# HRI1 – Protein HRI1 in Saccharomyces cerevisiae

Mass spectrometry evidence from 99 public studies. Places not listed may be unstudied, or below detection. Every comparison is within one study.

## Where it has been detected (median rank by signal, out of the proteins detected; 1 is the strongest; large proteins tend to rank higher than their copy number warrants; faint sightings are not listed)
• cultured cells; rank 420 of 2800 (94 studies, middle half 290 to 580)
• colonies; rank 600 of 2500 (1 study)
• meiotic cells; rank 1600 of 2600 (1 study)

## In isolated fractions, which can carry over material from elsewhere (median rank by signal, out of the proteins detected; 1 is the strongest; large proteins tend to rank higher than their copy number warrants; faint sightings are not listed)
• cultured cells, cytosol; rank 320 of 2600 (1 study)
• cultured cells, soluble fraction; rank 420 of 2700 (3 studies, 260 to 450)
• cultured cells, monosome fraction F1; rank 300 of 1000 (1 study)
• cultured cells, vacuoles; rank 480 of 2000 (1 study)
• cultured cells, 12,000 g pellet; rank 970 of 3600 (1 study)
• cultured cells, 24,000 g pellet; rank 960 of 3400 (1 study)

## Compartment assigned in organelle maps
• cytosol; yeast cells

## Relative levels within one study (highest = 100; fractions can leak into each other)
• fractions of cultured cells: whole 100, ER membranes, Rtn1 immunoisolation 14, crude membranes 12, carbonate-washed membranes 3
• fractions of cultured cells: cytosol 100, 3,000 g pellet 23, 1,000 g pellet 21, 6,000 g pellet 21, down to 78,000 g pellet 3

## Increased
• Saccharomyces cerevisiae P1 strain colonies grown 4 days on GMA medium; whi2 deletion vs wild type: 1.6-fold (n=3)
• Saccharomyces cerevisiae P1 strain colonies grown 4 days on GMA medium; psr1 psr2 double deletion vs wild type: 1.8-fold (n=3)
• Saccharomyces cerevisiae yeast cells in beer fermentation; 24 h vs start of fermentation: 2.8-fold (n=2)
• wild-type Saccharomyces cerevisiae cells grown in SCD medium; tunicamycin (4 h) vs untreated: 1.5-fold (n=4)
• Saccharomyces cerevisiae bioethanol strain Ethanol Red grown in anaerobic glucose-limited chemostats; 12 °C vs 30 °C: 3.6-fold (n=3)
• Saccharomyces cerevisiae cells; 42 °C for 60 min vs 25 °C, Hsf1-depleted Msn2/4-deleted cells: 2.2-fold (n=3)
• Saccharomyces cerevisiae cells; 37 °C for 60 min vs 25 °C, Hsf1-depleted Msn2/4-deleted cells: 3.9-fold (n=3)
• Saccharomyces cerevisiae cells; Hsf1 depletion with Msn2/Msn4 deletion vs wild type, at 37 °C for 60 min: 4.7-fold (n=3)
• Saccharomyces cerevisiae anchor-away strain cells; Hsf1 depletion with Msn2/Msn4 deletion vs control strain, at 37 °C for 30 min: 1.6-fold (n=3)
• clarified lysate of Saccharomyces cerevisiae BY4742 cells from log-phase culture; desiccated and rehydrated soluble fraction vs total lysate: 2.2-fold (n=3)
• whole-cell homogenate of Saccharomyces cerevisiae (strain SSY122) cells grown in SCD medium; 8 mM DTT (2 h) vs untreated: 1.6-fold (n=3)
• haploid Saccharomyces cerevisiae cells grown in SCD medium; prior heat shock vs no heat shock, 1 h glucose starvation: 2.2-fold (n=4)
• haploid Saccharomyces cerevisiae cells grown in SCD medium; prior heat shock vs no heat shock, 20 h glucose starvation: 1.8-fold (n=4)

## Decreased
• sucrose gradient fractions of formaldehyde-crosslinked cytoplasmic extracts from Saccharomyces cerevisiae BY4741 cells; 0.45 mM H2O2 (15 min) vs untreated, monosome fraction: 1.9-fold (n=4)
• Saccharomyces cerevisiae BY4741 cells grown in YPD; tif51A-3 eIF5A mutant vs wild-type, both at 25°C: 1.6-fold (n=3)
• Saccharomyces cerevisiae cells; ethanol vs glucose as carbon source, wild type: 1.9-fold (n=4)
• whole cells of Saccharomyces cerevisiae strain BY4741; oleate vs glucose as carbon source: 1.6-fold (n=4)

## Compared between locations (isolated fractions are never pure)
• Saccharomyces cerevisiae cells expressing Elo3 bait grown in SCD complete medium; Elo3-isolated ER membranes vs whole cell lysate: 28-fold lower (n=3)
• Saccharomyces cerevisiae cells expressing Rtn1 bait grown in SCD complete medium; Rtn1-isolated ER membranes vs whole cell lysate: 17-fold lower (n=3)